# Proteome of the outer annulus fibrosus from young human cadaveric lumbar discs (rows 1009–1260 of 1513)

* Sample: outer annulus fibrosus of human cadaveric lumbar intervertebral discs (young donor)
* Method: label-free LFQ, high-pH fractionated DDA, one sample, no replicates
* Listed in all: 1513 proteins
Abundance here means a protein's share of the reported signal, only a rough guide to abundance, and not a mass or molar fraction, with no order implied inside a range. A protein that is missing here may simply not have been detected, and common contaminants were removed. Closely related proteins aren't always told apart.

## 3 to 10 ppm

| gene name | accession | name |
| --- | --- | --- |
| AARS1 | P49588 | Alanine--tRNA ligase, cytoplasmic |
| ACO2 | Q99798 | Aconitate hydratase, mitochondrial |
| ACSL1 | P33121 | Long-chain-fatty-acid--CoA ligase 1 |
| ACTN3 | Q08043 | Alpha-actinin-3 |
| ADD3 | Q9UEY8 | Gamma-adducin |
| ADIPOQ | Q15848 | Adiponectin |
| ADK | P55263 | Adenosine kinase |
| AHCY | P23526 | Adenosylhomocysteinase |
| AK2 | P54819 | Adenylate kinase 2, mitochondrial |
| AK3 | Q9UIJ7 | GTP:AMP phosphotransferase AK3, mitochondrial |
| AKR7A2 | O43488 | Aflatoxin B1 aldehyde reductase member 2 |
| AP1B1 | Q10567 | AP-1 complex subunit beta-1 |
| APEX1 | P27695 | DNA repair nuclease/redox regulator APEX1 |
| APOM | O95445 | Apolipoprotein M |
| ARG1 | P05089 | Arginase-1 |
| ARHGAP1 | Q07960 | Rho GTPase-activating protein 1 |
| ARL6IP5 | O75915 | PRA1 family protein 3 |
| ATP1B1 | P05026 | Sodium/potassium-transporting ATPase subunit beta-1 |
| ATP2A2 | P16615 | Sarcoplasmic/endoplasmic reticulum calcium ATPase 2 |
| ATP2B4 | P23634 | Plasma membrane calcium-transporting ATPase 4 |
| ATP5PD | O75947 | ATP synthase peripheral stalk subunit d, mitochondrial |
| ATP5PF | P18859 | ATP synthase peripheral stalk subunit F6, mitochondrial |
| ATP5PO | P48047 | ATP synthase peripheral stalk subunit OSCP, mitochondrial |
| C2 | P06681 | Complement C2 |
| C8A | P07357 | Complement component C8 alpha chain |
| CAND1 | Q86VP6 | Cullin-associated NEDD8-dissociated protein 1 |
| CAST | P20810 | Calpastatin |
| CBX1 | P83916 | Chromobox protein homolog 1 |
| CBX3 | Q13185 | Chromobox protein homolog 3 |
| CCL21 | O00585 | C-C motif chemokine 21 |
| CCT2 | P78371 | T-complex protein 1 subunit beta |
| CCT4 | P50991 | T-complex protein 1 subunit delta |
| CHPF | Q8IZ52 | Chondroitin sulfate synthase 2 |
| CIRBP | Q14011 | Cold-inducible RNA-binding protein |
| CNDP2 | Q96KP4 | Cytosolic non-specific dipeptidase |
| CNPY2 | Q9Y2B0 | Protein canopy homolog 2 |
| COPE | O14579 | Coatomer subunit epsilon |
| COX4I1 | P13073 | Cytochrome c oxidase subunit 4 isoform 1, mitochondrial |
| COX6B1 | P14854 | Cytochrome c oxidase subunit 6B1 |
| CPB2 | Q96IY4 | Carboxypeptidase B2 |
| CPNE1 | Q99829 | Copine-1 |
| CRABP2 | P29373 | Cellular retinoic acid-binding protein 2 |
| CRISPLD1 | Q9H336 | Cysteine-rich secretory protein LCCL domain-containing 1 |
| CRISPLD2 | Q9H0B8 | Cysteine-rich secretory protein LCCL domain-containing 2 |
| CRK | P46108 | Adapter molecule crk |
| CS | O75390 | Citrate synthase, mitochondrial |
| CTSF | Q9UBX1 | Cathepsin F |
| CTSZ | Q9UBR2 | Cathepsin Z |
| CUTA | O60888 | Protein CutA |
| CYBRD1 | Q53TN4 | Plasma membrane ascorbate-dependent reductase CYBRD1 |
| CZIB | Q9NWV4 | CXXC motif containing zinc binding protein |
| DLST | P36957 | Dihydrolipoyllysine-residue succinyltransferase component of 2-oxoglutarate dehydrogenase complex, mitochondrial |
| DNAJB11 | Q9UBS4 | DnaJ homolog subfamily B member 11 |
| DNASE1L3 | Q13609 | Deoxyribonuclease gamma |
| DPP4 | P27487 | Dipeptidyl peptidase 4 |
| DPP7 | Q9UHL4 | Dipeptidyl peptidase 2 |
| DUSP3 | P51452 | Dual specificity protein phosphatase 3 |
| DYNC1I2 | Q13409 | Cytoplasmic dynein 1 intermediate chain 2 |
| ECH1 | Q13011 | Delta(3,5)-Delta(2,4)-dienoyl-CoA isomerase, mitochondrial |
| ECHS1 | P30084 | Enoyl-CoA hydratase, mitochondrial |
| EIF1/EIF1B | P41567 | Eukaryotic translation initiation factor 1 |
| EIF2S2 | P20042 | Eukaryotic translation initiation factor 2 subunit 2 |
| EIF3B | P55884 | Eukaryotic translation initiation factor 3 subunit B |
| EIF3J | O75822 | Eukaryotic translation initiation factor 3 subunit J |
| EPB41 | P11171 | Protein 4.1 |
| EPHX1 | P07099 | Epoxide hydrolase 1 |
| EPYC | Q99645 | Epiphycan |
| ERO1A | Q96HE7 | ERO1-like protein alpha |
| ETFB | P38117 | Electron transfer flavoprotein subunit beta |
| FAP | Q12884 | Prolyl endopeptidase FAP |
| FH | P07954 | Fumarate hydratase, mitochondrial |
| FIBIN | Q8TAL6 | Fin bud initiation factor homolog |
| FKBP2 | P26885 | Peptidyl-prolyl cis-trans isomerase FKBP2 |
| FLNC | Q14315 | Filamin-C |
| FLT1 | P17948 | Vascular endothelial growth factor receptor 1 |
| GALM | Q96C23 | Galactose mutarotase |
| GALNT18 | Q6P9A2 | Polypeptide N-acetylgalactosaminyltransferase 18 |
| GATD3 | P0DPI2 | Glutamine amidotransferase-like class 1 domain-containing protein 3, mitochondrial |
| GBA1 | P04062 | Lysosomal acid glucosylceramidase |
| GDF5 | P43026 | Growth/differentiation factor 5 |
| GFPT1 | Q06210 | Glutamine--fructose-6-phosphate aminotransferase [isomerizing] 1 |
| GLG1 | Q92896 | Golgi apparatus protein 1 |
| GLO1 | Q04760 | Lactoylglutathione lyase |
| GLRX | P35754 | Glutaredoxin-1 |
| GMFB | P60983 | Glia maturation factor beta |
| GNA11 | P29992 | Guanine nucleotide-binding protein subunit alpha-11 |
| GPX1 | P07203 | Glutathione peroxidase 1 |
| GRHPR | Q9UBQ7 | Glyoxylate reductase/hydroxypyruvate reductase |
| GRN | P28799 | Progranulin |
| GSR | P00390 | Glutathione reductase, mitochondrial |
| GSTM2 | P28161 | Glutathione S-transferase Mu 2 |
| GSTM3 | P21266 | Glutathione S-transferase Mu 3 |
| GYG1 | P46976 | Glycogenin-1 |
| HADH | Q16836 | Hydroxyacyl-coenzyme A dehydrogenase, mitochondrial |
| HADHB | P55084 | Trifunctional enzyme subunit beta, mitochondrial |
| HAGH | Q16775 | Hydroxyacylglutathione hydrolase, mitochondrial |
| HDLBP | Q00341 | Vigilin |
| HEXA | P06865 | Beta-hexosaminidase subunit alpha |
| HGFAC | Q04756 | Hepatocyte growth factor activator serine protease |
| HINT1 | P49773 | Adenosine 5'-monophosphoramidase HINT1 |
| HIP1 | O00291 | Huntingtin-interacting protein 1 |
| HLA-A | P04439 | HLA class I histocompatibility antigen, A alpha chain |
| HLA-B | P01889 | HLA class I histocompatibility antigen, B alpha chain |
| HNRNPA0 | Q13151 | Heterogeneous nuclear ribonucleoprotein A0 |
| HNRNPL | P14866 | Heterogeneous nuclear ribonucleoprotein L |
| HSD17B10 | Q99714 | 3-hydroxyacyl-CoA dehydrogenase type-2 |
| HSD17B4 | P51659 | Peroxisomal multifunctional enzyme type 2 |
| ICAM1 | P05362 | Intercellular adhesion molecule 1 |
| IDH2 | P48735 | Isocitrate dehydrogenase [NADP], mitochondrial |
| ILF2 | Q12905 | Interleukin enhancer-binding factor 2 |
| ILF3 | Q12906 | Interleukin enhancer-binding factor 3 |
| ITGB1 | P05556 | Integrin beta-1 |
| KCTD12 | Q96CX2 | BTB/POZ domain-containing protein KCTD12 |
| KIF5B | P33176 | Kinesin-1 heavy chain |
| KPNB1 | Q14974 | Importin subunit beta-1 |
| KTN1 | Q86UP2 | Kinectin |
| KYAT3 | Q6YP21 | Kynurenine--oxoglutarate transaminase 3 |
| LASP1 | Q14847 | LIM and SH3 domain protein 1 |
| LDB3 | O75112 | LIM domain-binding protein 3 |
| LEFTY2/LEFTY1 | O00292 | Left-right determination factor 2 |
| MAP1B | P46821 | Microtubule-associated protein 1B |
| MAPK1 | P28482 | Mitogen-activated protein kinase 1 |
| MAT2A | P31153 | S-adenosylmethionine synthase isoform type-2 |
| MMP2 | P08253 | 72 kDa type IV collagenase |
| MTAP | Q13126 | S-methyl-5'-thioadenosine phosphorylase |
| MYADM | Q96S97 | Myeloid-associated differentiation marker |
| MYLK | Q15746 | Myosin light chain kinase, smooth muscle |
| MYO1D | O94832 | Unconventional myosin-Id |
| MYO1E/MYO1F | Q12965 | Unconventional myosin-Ie |
| MYOM3 | Q5VTT5 | Myomesin-3 |
| NAGK | Q9UJ70 | N-acetyl-D-glucosamine kinase |
| NAMPT | P43490 | Nicotinamide phosphoribosyltransferase |
| NAP1L1 | P55209 | Nucleosome assembly protein 1-like 1 |
| NAPA | P54920 | Alpha-soluble NSF attachment protein |
| NARS1 | O43776 | Asparagine--tRNA ligase, cytoplasmic |
| NDRG1 | Q92597 | Protein NDRG1 |
| NDUFA8 | P51970 | NADH dehydrogenase [ubiquinone] 1 alpha subcomplex subunit 8 |
| NDUFS3 | O75489 | NADH dehydrogenase [ubiquinone] iron-sulfur protein 3, mitochondrial |
| NFIC/NFIB | P08651 | Nuclear factor 1 C-type |
| NIBAN1 | Q9BZQ8 | Protein Niban 1 |
| NONO | Q15233 | Non-POU domain-containing octamer-binding protein |
| NOP58 | Q9Y2X3 | Nucleolar protein 58 |
| NPC2 | P61916 | NPC intracellular cholesterol transporter 2 |
| NPEPPS | P55786 | Puromycin-sensitive aminopeptidase |
| NQO2 | P16083 | Ribosyldihydronicotinamide dehydrogenase [quinone] |
| NRP1 | O14786 | Neuropilin-1 |
| NUDC | Q9Y266 | Nuclear migration protein nudC |
| NUDT3 | O95989 | Diphosphoinositol polyphosphate phosphohydrolase 1 |
| OLA1 | Q9NTK5 | Obg-like ATPase 1 |
| PABPN1 | Q86U42 | Polyadenylate-binding protein 2 |
| PACSIN2 | Q9UNF0 | Protein kinase C and casein kinase substrate in neurons protein 2 |
| PAFAH1B2 | P68402 | Platelet-activating factor acetylhydrolase IB subunit alpha2 |
| PARP1 | P09874 | Poly [ADP-ribose] polymerase 1 |
| PCMT1 | P22061 | Protein-L-isoaspartate(D-aspartate) O-methyltransferase |
| PCYOX1 | Q9UHG3 | Prenylcysteine oxidase 1 |
| PDAP1 | Q13442 | 28 kDa heat- and acid-stable phosphoprotein |
| PDHB | P11177 | Pyruvate dehydrogenase E1 component subunit beta, mitochondrial |
| PDIA5 | Q14554 | Protein disulfide-isomerase A5 |
| PDLIM3 | Q53GG5 | PDZ and LIM domain protein 3 |
| PDLIM5 | Q96HC4 | PDZ and LIM domain protein 5 |
| PDLIM7 | Q9NR12 | PDZ and LIM domain protein 7 |
| PFKM | P08237 | ATP-dependent 6-phosphofructokinase, muscle type |
| PGLS | O95336 | 6-phosphogluconolactonase |
| PGM2 | Q96G03 | Phosphopentomutase |
| PHB1 | P35232 | Prohibitin 1 |
| PICALM | Q13492 | Phosphatidylinositol-binding clathrin assembly protein |
| PITPNB | P48739 | Phosphatidylinositol transfer protein beta isoform |
| PLIN3 | O60664 | Perilipin-3 |
| PNP | P00491 | Purine nucleoside phosphorylase |
| PPA1 | Q15181 | Inorganic pyrophosphatase |
| PPP1CB | P62140 | Serine/threonine-protein phosphatase PP1-beta catalytic subunit |
| PPP2CB | P62714 | Serine/threonine-protein phosphatase 2A catalytic subunit beta isoform |
| PRG2 | P13727 | Bone marrow proteoglycan |
| PROCR | Q9UNN8 | Endothelial protein C receptor |
| PRPS1/PRPS1L1 | P60891 | Ribose-phosphate pyrophosphokinase 1 |
| PSMA4 | P25789 | Proteasome subunit alpha type-4 |
| PSMA6 | P60900 | Proteasome subunit alpha type-6 |
| PSMB1 | P20618 | Proteasome subunit beta type-1 |
| PSMB4 | P28070 | Proteasome subunit beta type-4 |
| PSMB6 | P28072 | Proteasome subunit beta type-6 |
| PSMC2 | P35998 | 26S proteasome regulatory subunit 7 |
| PSMC3 | P17980 | 26S proteasome regulatory subunit 6A |
| PSMC4 | P43686 | 26S proteasome regulatory subunit 6B |
| PSMC6 | P62333 | 26S proteasome regulatory subunit 10B |
| PSMD11 | O00231 | 26S proteasome non-ATPase regulatory subunit 11 |
| PSMD2 | Q13200 | 26S proteasome non-ATPase regulatory subunit 2 |
| RAB21 | Q9UL25 | Ras-related protein Rab-21 |
| RBBP4 | Q09028 | Histone-binding protein RBBP4 |
| RBM8A | Q9Y5S9 | RNA-binding protein 8A |
| RDX | P35241 | Radixin |
| RNASE6 | Q93091 | Ribonuclease K6 |
| ROCK1 | Q13464 | Rho-associated protein kinase 1 |
| RPL10 | P27635 | Large ribosomal subunit protein uL16 |
| RPL18A | Q02543 | Large ribosomal subunit protein eL20 |
| RPL21 | P46778 | Large ribosomal subunit protein eL21 |
| RPL24 | P83731 | Large ribosomal subunit protein eL24 |
| RPL5 | P46777 | Large ribosomal subunit protein uL18 |
| RPS11 | P62280 | Small ribosomal subunit protein uS17 |
| RPS12 | P25398 | Small ribosomal subunit protein eS12 |
| RPS2 | P15880 | Small ribosomal subunit protein uS5 |
| RPS7 | P62081 | Small ribosomal subunit protein eS7 |
| RSU1 | Q15404 | Ras suppressor protein 1 |
| SAMM50 | Q9Y512 | Sorting and assembly machinery component 50 homolog |
| SARS1 | P49591 | Serine--tRNA ligase, cytoplasmic |
| SCARB2 | Q14108 | Lysosome membrane protein 2 |
| SDCBP | O00560 | Syntenin-1 |
| SEC13 | P55735 | Protein SEC13 homolog |
| SEC23A | Q15436 | Protein transport protein Sec23A |
| SELENOP | P49908 | Selenoprotein P |
| SEPTIN8 | Q92599 | Septin-8 |
| SERBP1 | Q8NC51 | SERPINE1 mRNA-binding protein 1 |
| SERPINA6 | P08185 | Corticosteroid-binding globulin |
| SERPINB9 | P50453 | Serpin B9 |
| SFRP2 | Q96HF1 | Secreted frizzled-related protein 2 |
| SFXN3 | Q9BWM7 | Sideroflexin-3 |
| SLC1A4 | P43007 | Neutral amino acid transporter A |
| SLC1A5 | Q15758 | Neutral amino acid transporter B(0) |
| SLC25A5 | P05141 | ADP/ATP translocase 2 |
| SLC44A2 | Q8IWA5 | Choline transporter-like protein 2 |
| SNX2 | O60749 | Sorting nexin-2 |
| SNX3 | O60493 | Sorting nexin-3 |
| SNX5 | Q9Y5X3 | Sorting nexin-5 |
| SORBS2 | O94875 | Sorbin and SH3 domain-containing protein 2 |
| SSR1 | P43307 | Translocon-associated protein subunit alpha |
| STIP1 | P31948 | Stress-induced-phosphoprotein 1 |
| STOM | P27105 | Stomatin |
| STXBP1 | P61764 | Syntaxin-binding protein 1 |
| SUOX | P51687 | Sulfite oxidase, mitochondrial |
| SUPT16H | Q9Y5B9 | FACT complex subunit SPT16 |
| SWAP70 | Q9UH65 | Switch-associated protein 70 |
| TBCA | O75347 | Tubulin-specific chaperone A |
| TES | Q9UGI8 | Testin |
| TMED10 | P49755 | Transmembrane emp24 domain-containing protein 10 |
| TMED9 | Q9BVK6 | Transmembrane emp24 domain-containing protein 9 |
| TMEM43 | Q9BTV4 | Transmembrane protein 43 |
| TMOD4 | Q9NZQ9 | Tropomodulin-4 |
| TNNI2 | P48788 | Troponin I, fast skeletal muscle |
| TPSAB1/TPSB2 | Q15661 | Tryptase alpha/beta-1 |
| TPT1 | P13693 | Translationally-controlled tumor protein |
| TSC22D1/TSC22D2 | Q15714 | TSC22 domain family protein 1 |
| TSPAN6 | O43657 | Tetraspanin-6 |
| UBE2N/UBE2NL | P61088 | Ubiquitin-conjugating enzyme E2 N |
| UCHL1 | P09936 | Ubiquitin carboxyl-terminal hydrolase isozyme L1 |
| UGGT1 | Q9NYU2 | UDP-glucose:glycoprotein glucosyltransferase 1 |
| UQCRFS1/UQCRFS1P1 | P47985 | Cytochrome b-c1 complex subunit Rieske, mitochondrial |
| VAPB | O95292 | Vesicle-associated membrane protein-associated protein B/C |
| VARS1 | P26640 | Valine--tRNA ligase |
| VDAC1 | P21796 | Non-selective voltage-gated ion channel VDAC1 |
| VEGFA | P15692 | Vascular endothelial growth factor A, long form |
| VPS35 | Q96QK1 | Vacuolar protein sorting-associated protein 35 |
| XIRP1 | Q702N8 | Xin actin-binding repeat-containing protein 1 |
| YARS1 | P54577 | Tyrosine--tRNA ligase, cytoplasmic |